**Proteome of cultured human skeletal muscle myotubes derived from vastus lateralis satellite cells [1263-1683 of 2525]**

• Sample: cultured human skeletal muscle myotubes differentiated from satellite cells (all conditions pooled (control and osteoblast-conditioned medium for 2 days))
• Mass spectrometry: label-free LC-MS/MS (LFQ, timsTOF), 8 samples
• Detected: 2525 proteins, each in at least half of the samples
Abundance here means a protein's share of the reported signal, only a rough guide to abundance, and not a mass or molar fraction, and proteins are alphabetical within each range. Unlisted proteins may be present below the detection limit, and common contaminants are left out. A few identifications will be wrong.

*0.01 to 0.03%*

| symbol | description |
| --- | --- |
| AARS1 | Alanine--tRNA ligase, cytoplasmic |
| ACBD3 | Golgi resident protein GCP60 |
| ACTBL2 | Beta-actin-like protein 2 |
| ACTR1B | Beta-centractin |
| ADPGK | ADP-dependent glucokinase |
| AFG3L2 | Mitochondrial inner membrane m-AAA protease component AFG3L2 |
| AGPAT5 | 1-acyl-sn-glycerol-3-phosphate acyltransferase epsilon |
| AHCYL1 | S-adenosylhomocysteine hydrolase-like protein 1 |
| AKR1C1 | Aldo-keto reductase family 1 member C1 |
| AKR1C3 | Aldo-keto reductase family 1 member C3 |
| ALDH6A1 | Methylmalonate-semialdehyde/malonate-semialdehyde dehydrogenase [acylating], mitochondrial |
| ALG5 | Dolichyl-phosphate beta-glucosyltransferase |
| ANP32B | Acidic leucine-rich nuclear phosphoprotein 32 family member B |
| ANTXR2 | Anthrax toxin receptor 2 |
| AP3B1 | AP-3 complex subunit beta-1 |
| API5 | Apoptosis inhibitor 5 |
| APOO | MICOS complex subunit MIC26 |
| APRT | Adenine phosphoribosyltransferase |
| ARF1/ARF3 | ADP-ribosylation factor 1 |
| ARMCX2 | Armadillo repeat-containing X-linked protein 2 |
| ATP2B4 | Plasma membrane calcium-transporting ATPase 4 |
| ATP5MJ | ATP synthase F(0) complex subunit j, mitochondrial |
| BCAM | Basal cell adhesion molecule |
| BCAS2 | Pre-mRNA-splicing factor SPF27 |
| BCL2L13 | Bcl-2-like protein 13 |
| BCL2L2/PABPN1 | Bcl-2-like protein 2 |
| BCLAF1 | Bcl-2-associated transcription factor 1 |
| BGN | Biglycan |
| CAPG | Macrophage-capping protein |
| CARS1 | Cysteine--tRNA ligase, cytoplasmic |
| CAT | Catalase |
| CCAR2 | Cell cycle and apoptosis regulator protein 2 |
| CCDC124 | Coiled-coil domain-containing protein 124 |
| CCDC141 | Coiled-coil domain-containing protein 141 |
| CD109 | CD109 antigen |
| CD276 | CD276 antigen |
| CD63 | CD63 antigen |
| CDK5RAP3 | CDK5 regulatory subunit-associated protein 3 |
| CIRBP | Cold-inducible RNA-binding protein |
| CLINT1 | Clathrin interactor 1 |
| CLPTM1L | Lipid scramblase CLPTM1L |
| CLTB | Clathrin light chain B |
| CMAS | N-acylneuraminate cytidylyltransferase |
| COA3 | Cytochrome c oxidase assembly factor 3 homolog, mitochondrial |
| COL18A1 | Collagen alpha-1(XVIII) chain |
| COL4A2 | Collagen alpha-2(IV) chain |
| COL5A2 | Collagen alpha-2(V) chain |
| COPE | Coatomer subunit epsilon |
| COPS2 | COP9 signalosome complex subunit 2 |
| COPS4 | COP9 signalosome complex subunit 4 |
| COPS7A | COP9 signalosome complex subunit 7a |
| CORO1B | Coronin-1B |
| CPNE3 | Copine-3 |
| CRMP1 | Dihydropyrimidinase-related protein 1 |
| CSDE1 | Cold shock domain-containing protein E1 |
| CYBRD1 | Plasma membrane ascorbate-dependent reductase CYBRD1 |
| CYFIP1 | Cytoplasmic FMR1-interacting protein 1 |
| DAP3 | Small ribosomal subunit protein mS29 |
| DDX6 | Probable ATP-dependent RNA helicase DDX6 |
| DHRS7 | Dehydrogenase/reductase SDR family member 7 |
| DSP | Desmoplakin |
| ECI2 | Enoyl-CoA delta isomerase 2 |
| EDC4 | Enhancer of mRNA-decapping protein 4 |
| EFTUD2 | 116 kDa U5 small nuclear ribonucleoprotein component |
| EIF2A | Eukaryotic translation initiation factor 2A |
| EIF3H | Eukaryotic translation initiation factor 3 subunit H |
| EIF3M | Eukaryotic translation initiation factor 3 subunit M |
| EIF5 | Eukaryotic translation initiation factor 5 |
| ENAH | Protein enabled homolog |
| ENG | Endoglin |
| EPB41L3 | Band 4.1-like protein 3 |
| EPHX1 | Epoxide hydrolase 1 |
| ERAP1 | Endoplasmic reticulum aminopeptidase 1 |
| EXOC1 | Exocyst complex component 1 |
| EXOG | Nuclease EXOG, mitochondrial |
| FADS3 | Fatty acid desaturase 3 |
| FAHD2A/FAHD2B | Oxaloacetate tautomerase FAHD2A, mitochondrial |
| FKBP8 | Peptidyl-prolyl cis-trans isomerase FKBP8 |
| FNDC3B | Fibronectin type III domain-containing protein 3B |
| FSTL1 | Follistatin-related protein 1 |
| FUBP3 | Far upstream element-binding protein 3 |
| GBF1 | Golgi-specific brefeldin A-resistance guanine nucleotide exchange factor 1 |
| GLMP | Glycosylated lysosomal membrane protein |
| GLO1 | Lactoylglutathione lyase |
| GNAQ | Guanine nucleotide-binding protein G(q) subunit alpha |
| GNPNAT1 | Glucosamine 6-phosphate N-acetyltransferase |
| GOLGA2 | Golgin subfamily A member 2 |
| GOLGB1 | Golgin subfamily B member 1 |
| GOSR2 | Golgi SNAP receptor complex member 2 |
| GOT1 | Aspartate aminotransferase, cytoplasmic |
| GPC6 | Glypican-6 |
| GPD2 | Glycerol-3-phosphate dehydrogenase, mitochondrial |
| GSTM3 | Glutathione S-transferase Mu 3 |
| HACD3 | Very-long-chain (3R)-3-hydroxyacyl-CoA dehydratase 3 |
| HDGF | Hepatoma-derived growth factor |
| HEBP1 | Heme-binding protein 1 |
| HGS | Hepatocyte growth factor-regulated tyrosine kinase substrate |
| HIBCH | 3-hydroxyisobutyryl-CoA hydrolase, mitochondrial |
| HMOX1 | Heme oxygenase 1 |
| HNRNPUL1 | Heterogeneous nuclear ribonucleoprotein U-like protein 1 |
| HOMER3 | Homer protein homolog 3 |
| HSPA13 | Heat shock 70 kDa protein 13 |
| HSPB7 | Heat shock protein beta-7 |
| IDH3B | Isocitrate dehydrogenase [NAD] subunit beta, mitochondrial |
| IDH3G | Isocitrate dehydrogenase [NAD] subunit gamma, mitochondrial |
| IFI16 | Gamma-interferon-inducible protein 16 |
| IGF2BP2 | Insulin-like growth factor 2 mRNA-binding protein 2 |
| IGF2BP3 | Insulin-like growth factor 2 mRNA-binding protein 3 |
| IMPDH2 | Inosine-5'-monophosphate dehydrogenase 2 |
| ITGA1 | Integrin alpha-1 |
| ITGA2 | Integrin alpha-2 |
| ITGA3 | Integrin alpha-3 |
| JPH2 | Junctophilin-2 |
| KANK2 | KN motif and ankyrin repeat domain-containing protein 2 |
| KDELR1 | ER lumen protein-retaining receptor 1 |
| KGD4 | Alpha-ketoglutarate dehydrogenase component 4 |
| LAMB1 | Laminin subunit beta-1 |
| LAMB2 | Laminin subunit beta-2 |
| LEMD2 | LEM domain-containing protein 2 |
| LGALS3BP | Galectin-3-binding protein |
| LIMS1 | LIM and senescent cell antigen-like-containing domain protein 1 |
| LIN7C | Protein lin-7 homolog C |
| LMF2 | Lipase maturation factor 2 |
| LRRC47 | Leucine-rich repeat-containing protein 47 |
| LSM12 | Protein LSM12 |
| LSS | Lanosterol synthase |
| LTA4H | Leukotriene A-4 hydrolase |
| MARCKSL1 | MARCKS-related protein |
| MAT2A | S-adenosylmethionine synthase isoform type-2 |
| MBNL1 | Muscleblind-like protein 1 |
| METAP1 | Methionine aminopeptidase 1 |
| MIX23 | Protein MIX23 |
| MMUT | Methylmalonyl-CoA mutase, mitochondrial |
| MPC2 | Mitochondrial pyruvate carrier 2 |
| MRPL2 | Large ribosomal subunit protein uL2m |
| MRPL4 | Large ribosomal subunit protein uL4m |
| MRPL46 | Large ribosomal subunit protein mL46 |
| MRPS21 | Small ribosomal subunit protein bS21m |
| MRPS22 | Small ribosomal subunit protein mS22 |
| MRPS23 | Small ribosomal subunit protein mS23 |
| MRPS7 | Small ribosomal subunit protein uS7m |
| MRRF | Ribosome-recycling factor, mitochondrial |
| MTX2 | Metaxin-2 |
| MYBBP1A | Myb-binding protein 1A |
| MYO18A | Unconventional myosin-XVIIIa |
| MYO1E | Unconventional myosin-Ie |
| NAGLU | Alpha-N-acetylglucosaminidase |
| NCEH1 | Neutral cholesterol ester hydrolase 1 |
| NDUFA7 | NADH dehydrogenase [ubiquinone] 1 alpha subcomplex subunit 7 |
| NDUFAF2 | NADH dehydrogenase [ubiquinone] 1 alpha subcomplex assembly factor 2 |
| NDUFB1 | NADH dehydrogenase [ubiquinone] 1 beta subcomplex subunit 1 |
| NIFK | MKI67 FHA domain-interacting nucleolar phosphoprotein |
| NIPSNAP1 | Protein NipSnap homolog 1 |
| NIPSNAP2 | Protein NipSnap homolog 2 |
| NOP2 | 28S rRNA (cytosine(4447)-C(5))-methyltransferase |
| NPC1 | NPC intracellular cholesterol transporter 1 |
| NRP1 | Neuropilin-1 |
| NSUN2 | RNA cytosine C(5)-methyltransferase NSUN2 |
| NT5DC3 | 5'-nucleotidase domain-containing protein 3 |
| NUCB2 | Nucleobindin-2 |
| NUDC | Nuclear migration protein nudC |
| NUP93 | Nuclear pore complex protein Nup93 |
| OBSCN | Obscurin |
| OGT | UDP-N-acetylglucosamine--peptide N-acetylglucosaminyltransferase 110 kDa subunit |
| OLA1 | Obg-like ATPase 1 |
| OXCT1 | Succinyl-CoA:3-ketoacid coenzyme A transferase 1, mitochondrial |
| PABPC4 | Polyadenylate-binding protein 4 |
| PAFAH1B1 | Platelet-activating factor acetylhydrolase IB subunit beta |
| PALM | Paralemmin-1 |
| PC | Pyruvate carboxylase, mitochondrial |
| PDAP1 | 28 kDa heat- and acid-stable phosphoprotein |
| PDGFRB | Platelet-derived growth factor receptor beta |
| PDIA5 | Protein disulfide-isomerase A5 |
| PFDN1 | Prefoldin subunit 1 |
| PFDN2 | Prefoldin subunit 2 |
| PFKM | ATP-dependent 6-phosphofructokinase, muscle type |
| PGLS | 6-phosphogluconolactonase |
| PIGK | GPI-anchor transamidase |
| PPME1 | Protein phosphatase methylesterase 1 |
| PPP1R12A | Protein phosphatase 1 regulatory subunit 12A |
| PPP1R18 | Phostensin |
| PRCP | Lysosomal Pro-X carboxypeptidase |
| PRNP | Major prion protein |
| PRUNE2 | Protein prune homolog 2 |
| PSMB2 | Proteasome subunit beta type-2 |
| PSMD5 | 26S proteasome non-ATPase regulatory subunit 5 |
| PSME2 | Proteasome activator complex subunit 2 |
| PSPC1 | Paraspeckle component 1 |
| PXN | Paxillin |
| PYGL | Glycogen phosphorylase, liver form |
| QKI | KH domain-containing RNA-binding protein QKI |
| RAB8A | Ras-related protein Rab-8A |
| RAI14 | Ankycorbin |
| RALB | Ras-related protein Ral-B |
| RECK | Reversion-inducing cysteine-rich protein with Kazal motifs |
| RMDN1 | Regulator of microtubule dynamics protein 1 |
| RO60 | RNA-binding protein RO60 |
| RRP12 | RRP12-like protein |
| RRS1 | Ribosome biogenesis regulatory protein homolog |
| SAFB | Scaffold attachment factor B1 |
| SARNP | SAP domain-containing ribonucleoprotein |
| SCUBE3 | Signal peptide, CUB and EGF-like domain-containing protein 3 |
| SDCBP | Syntenin-1 |
| SDF2 | Stromal cell-derived factor 2 |
| SEC24C | Protein transport protein Sec24C |
| SEC24D | Protein transport protein Sec24D |
| SERPINE1 | Plasminogen activator inhibitor 1 |
| SET/SETSIP | Protein SET |
| SETD7 | Histone-lysine N-methyltransferase SETD7 |
| SF1 | Splicing factor 1 |
| SF3A3 | Splicing factor 3A subunit 3 |
| SF3B1 | Splicing factor 3B subunit 1 |
| SF3B5 | Splicing factor 3B subunit 5 |
| SGCB | Beta-sarcoglycan |
| SH3GLB1 | Endophilin-B1 |
| SLC39A14 | Metal cation symporter ZIP14 |
| SLC44A1 | Choline transporter-like protein 1 |
| SNAP23 | Synaptosomal-associated protein 23 |
| SNRNP40 | U5 small nuclear ribonucleoprotein 40 kDa protein |
| SNRNP70 | U1 small nuclear ribonucleoprotein 70 kDa |
| SNRPB/SNRPN | Small nuclear ribonucleoprotein-associated proteins B and B' |
| SNTB2 | Beta-2-syntrophin |
| SNX1 | Sorting nexin-1 |
| SNX3 | Sorting nexin-3 |
| SNX6 | Sorting nexin-6 |
| SPART | Spartin |
| SPNS1 | Protein spinster homolog 1 |
| SRRM2 | Serine/arginine repetitive matrix protein 2 |
| SSRP1 | FACT complex subunit SSRP1 |
| SUGT1 | Protein SGT1 homolog |
| SYNC | Syncoilin |
| TCIRG1 | V-type proton ATPase 116 kDa subunit a 3 |
| THRAP3 | Thyroid hormone receptor-associated protein 3 |
| TIMM8A | Mitochondrial import inner membrane translocase subunit Tim8 A |
| TIMM9 | Mitochondrial import inner membrane translocase subunit Tim9 |
| TM9SF2 | Transmembrane 9 superfamily member 2 |
| TMED4 | Transmembrane emp24 domain-containing protein 4 |
| TMEM205 | Transmembrane protein 205 |
| TMEM214 | Transmembrane protein 214 |
| TNKS1BP1 | 182 kDa tankyrase-1-binding protein |
| TPR | Nucleoprotein TPR |
| TWF2 | Twinfilin-2 |
| UBE2N/UBE2NL | Ubiquitin-conjugating enzyme E2 N |
| UBQLN1/UBQLN4 | Ubiquilin-1 |
| UCHL3 | Ubiquitin carboxyl-terminal hydrolase isozyme L3 |
| UNC45B | Protein unc-45 homolog B |
| USP14 | Ubiquitin carboxyl-terminal hydrolase 14 |
| VAMP5 | Vesicle-associated membrane protein 5 |
| VKORC1L1 | Vitamin K epoxide reductase complex subunit 1-like protein 1 |
| VPS26A | Vacuolar protein sorting-associated protein 26A |
| VTA1 | Vacuolar protein sorting-associated protein VTA1 homolog |
| XPO1 | Exportin-1 |
| YIF1A | Protein YIF1A |
| ZNF326 | DBIRD complex subunit ZNF326 |

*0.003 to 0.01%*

| gene | protein name |
| --- | --- |
| ABCD1 | ATP-binding cassette sub-family D member 1 |
| ABCF1 | ATP-binding cassette sub-family F member 1 |
| ABI1 | Abl interactor 1 |
| ABLIM3 | Actin-binding LIM protein 3 |
| ACOT7 | Cytosolic acyl coenzyme A thioester hydrolase |
| ACOX3 | Peroxisomal acyl-coenzyme A oxidase 3 |
| ACP2 | Lysosomal acid phosphatase |
| ADAM10 | Disintegrin and metalloproteinase domain-containing protein 10 |
| AGK | Acylglycerol kinase, mitochondrial |
| AGTRAP | Type-1 angiotensin II receptor-associated protein |
| AK4 | Adenylate kinase 4, mitochondrial |
| ALDH3A2 | Aldehyde dehydrogenase family 3 member A2 |
| ANKRD1 | Ankyrin repeat domain-containing protein 1 |
| ANTXR1 | Anthrax toxin receptor 1 |
| AP2S1 | AP-2 complex subunit sigma |
| APEH | Acylamino-acid-releasing enzyme |
| APP | Amyloid-beta precursor protein |
| ARF5 | ADP-ribosylation factor 5 |
| ARPC5L | Actin-related protein 2/3 complex subunit 5-like protein |
| ATP2C1 | Calcium-transporting ATPase type 2C member 1 |
| ATP6V1H | V-type proton ATPase subunit H |
| BAG3 | BAG family molecular chaperone regulator 3 |
| BCAT2 | Branched-chain-amino-acid aminotransferase, mitochondrial |
| BLMH | Bleomycin hydrolase |
| CASP3 | Caspase-3 |
| CCDC80 | Coiled-coil domain-containing protein 80 |
| CCDC90B | Coiled-coil domain-containing protein 90B, mitochondrial |
| CCNY | Cyclin-Y |
| CHID1 | Chitinase domain-containing protein 1 |
| CLPP | ATP-dependent Clp protease proteolytic subunit, mitochondrial |
| CLPTM1 | Putative lipid scramblase CLPTM1 |
| COG4 | Conserved oligomeric Golgi complex subunit 4 |
| COL4A1 | Collagen alpha-1(IV) chain |
| CORO7 | Coronin-7 |
| CPT2 | Carnitine O-palmitoyltransferase 2, mitochondrial |
| CRELD1 | Protein disulfide isomerase CRELD1 |
| CRYZ | Quinone oxidoreductase |
| CSTB | Cystatin-B |
| CTPS1 | CTP synthase 1 |
| CYB5A | Cytochrome b5 |
| DAB2 | Disabled homolog 2 |
| DAG1 | Dystroglycan 1 |
| DDX19A/DDX19B | ATP-dependent RNA helicase DDX19A |
| DHX15 | ATP-dependent RNA helicase DHX15 |
| DIABLO | Diablo IAP-binding mitochondrial protein |
| ECPAS | Proteasome adapter and scaffold protein ECM29 |
| EIF2S2 | Eukaryotic translation initiation factor 2 subunit 2 |
| EIF4G2 | Eukaryotic translation initiation factor 4 gamma 2 |
| ELOVL1 | Very long chain fatty acid elongase 1 |
| ERLIN1 | Erlin-1 |
| ETF1 | Eukaryotic peptide chain release factor subunit 1 |
| FAM120A | Constitutive coactivator of PPAR-gamma-like protein 1 |
| FKBP4 | Peptidyl-prolyl cis-trans isomerase FKBP4 |
| FMC1/LUC7L2 | Protein FMC1 homolog |
| FOLR1 | Folate receptor alpha |
| FTSJ3 | pre-rRNA 2'-O-ribose RNA methyltransferase FTSJ3 |
| FXR2 | RNA-binding protein FXR2 |
| GGH | Gamma-glutamyl hydrolase |
| GNB4 | Guanine nucleotide-binding protein subunit beta-4 |
| GNL3 | Guanine nucleotide-binding protein-like 3 |
| GOLM2 | Protein GOLM2 |
| GPX1 | Glutathione peroxidase 1 |
| GPX7 | Glutathione peroxidase 7 |
| GRAMD2B | GRAM domain-containing protein 2B |
| GSPT1/GSPT2 | Eukaryotic peptide chain release factor GTP-binding subunit ERF3A |
| GTPBP4 | GTP-binding protein 4 |
| GYG1 | Glycogenin-1 |
| H6PD | GDH/6PGL endoplasmic bifunctional protein |
| HMGCL | Hydroxymethylglutaryl-CoA lyase, mitochondrial |
| HSD17B11 | Estradiol 17-beta-dehydrogenase 11 |
| HSPB3 | Heat shock protein beta-3 |
| HTRA1 | Serine protease HTRA1 |
| HUWE1 | E3 ubiquitin-protein ligase HUWE1 |
| ISCU | Iron-sulfur cluster assembly enzyme ISCU |
| IST1 | IST1 homolog |
| LACTB | Serine beta-lactamase-like protein LACTB, mitochondrial |
| LMCD1 | LIM and cysteine-rich domains protein 1 |
| LPP | Lipoma-preferred partner |
| LRRFIP1 | Leucine-rich repeat flightless-interacting protein 1 |
| LXN | Latexin |
| MAP7D1 | MAP7 domain-containing protein 1 |
| MAPRE3 | Microtubule-associated protein RP/EB family member 3 |
| MARCHF5 | E3 ubiquitin-protein ligase MARCHF5 |
| MCAM | Cell surface glycoprotein MUC18 |
| MESD | LRP chaperone MESD |
| MIA3 | Transport and Golgi organization protein 1 homolog |
| MICAL1 | [F-actin]-monooxygenase MICAL1 |
| MMP2 | 72 kDa type IV collagenase |
| MRPL11 | Large ribosomal subunit protein uL11m |
| MRPL24 | Large ribosomal subunit protein uL24m |
| MRPS31 | Small ribosomal subunit protein mS31 |
| MT-ND4 | NADH-ubiquinone oxidoreductase chain 4 |
| MTCH1 | Mitochondrial carrier homolog 1 |
| MTHFD1L | Monofunctional C1-tetrahydrofolate synthase, mitochondrial |
| MYH1 | Myosin-1 |
| MYH4 | Myosin-4 |
| MYL3 | Myosin light chain 3 |
| MYO1D | Unconventional myosin-Id |
| NAGK | N-acetyl-D-glucosamine kinase |
| NDUFA6 | NADH dehydrogenase [ubiquinone] 1 alpha subcomplex subunit 6 |
| NDUFB7 | NADH dehydrogenase [ubiquinone] 1 beta subcomplex subunit 7 |
| NIT2 | Omega-amidase NIT2 |
| NUDT21 | Cleavage and polyadenylation specificity factor subunit 5 |
| NUP155 | Nuclear pore complex protein Nup155 |
| NUP35 | Nucleoporin NUP35 |
| NUTF2 | Nuclear transport factor 2 |
| OSBPL8 | Oxysterol-binding protein-related protein 8 |
| OTUB1 | Ubiquitin thioesterase OTUB1 |
| OXSR1 | Serine/threonine-protein kinase OSR1 |
| PAK2 | Serine/threonine-protein kinase PAK 2 |
| PARP4 | Protein mono-ADP-ribosyltransferase PARP4 |
| PDCD6 | Programmed cell death protein 6 |
| PDHX | Pyruvate dehydrogenase protein X component, mitochondrial |
| PHPT1 | 14 kDa phosphohistidine phosphatase |
| PI4K2A | Phosphatidylinositol 4-kinase type 2-alpha |
| PLD3 | 5'-3' exonuclease PLD3 |
| PLSCR3 | Phospholipid scramblase 3 |
| PRDX2 | Peroxiredoxin-2 |
| PREB | Guanine nucleotide-exchange factor SEC12 |
| PRKAA1/PRKAA2 | 5'-AMP-activated protein kinase catalytic subunit alpha-1 |
| PRKCA | Protein kinase C alpha type |
| PROCR | Endothelial protein C receptor |
| PRPF40A | Pre-mRNA-processing factor 40 homolog A |
| PTCD3 | Small ribosomal subunit protein mS39 |
| PTGS1 | Prostaglandin G/H synthase 1 |
| PTK7 | Inactive tyrosine-protein kinase 7 |
| PYCR2 | Pyrroline-5-carboxylate reductase 2 |
| RAB13 | Ras-related protein Rab-13 |
| RAB23 | Ras-related protein Rab-23 |
| RAB32 | Ras-related protein Rab-32 |
| RAB8B | Ras-related protein Rab-8B |
| RANGAP1 | Ran GTPase-activating protein 1 |
| RBM39 | RNA-binding protein 39 |
| RHOT2 | Mitochondrial Rho GTPase 2 |
| RNMT | mRNA cap guanine-N(7) methyltransferase |
| RNPEP | Aminopeptidase B |
| RNPS1 | RNA-binding protein with serine-rich domain 1 |
| RPF2 | Ribosome production factor 2 homolog |
| RYR1 | Ryanodine receptor 1 |
| SDF2L1 | Stromal cell-derived factor 2-like protein 1 |
| SEC11A | Signal peptidase complex catalytic subunit SEC11A |
| SEL1L | Protein sel-1 homolog 1 |
| SERPINE2 | Glia-derived nexin |
| SGCA | Alpha-sarcoglycan |
| SLC16A3 | Monocarboxylate transporter 4 |
| SLC35A4 | SLC35A4 upstream open reading frame protein |
| SLTM | SAFB-like transcription modulator |
| SRI | Sorcin |
| SRM | Spermidine synthase |
| SRP72 | Signal recognition particle subunit SRP72 |
| SSPN | Sarcospan |
| STAU1 | Double-stranded RNA-binding protein Staufen homolog 1 |
| STIM1 | Stromal interaction molecule 1 |
| SUN2 | SUN domain-containing protein 2 |
| SURF1 | Surfeit locus protein 1 |
| SUSD2 | Sushi domain-containing protein 2 |
| SVIL | Supervillin |
| TEX264 | Testis-expressed protein 264 |
| TIAL1 | Nucleolysin TIAR |
| TMX2 | Thioredoxin-related transmembrane protein 2 |
| TRAM1 | Translocating chain-associated membrane protein 1 |
| TRMT10C | tRNA methyltransferase 10 homolog C |
| U2AF1/U2AF1L4 | Splicing factor U2AF 35 kDa subunit |
| UACA | Uveal autoantigen with coiled-coil domains and ankyrin repeats |
| UBE2L3/UBE2L5 | Ubiquitin-conjugating enzyme E2 L3 |
| UPF1 | Regulator of nonsense transcripts 1 |
| YES1/SRC | Tyrosine-protein kinase Yes |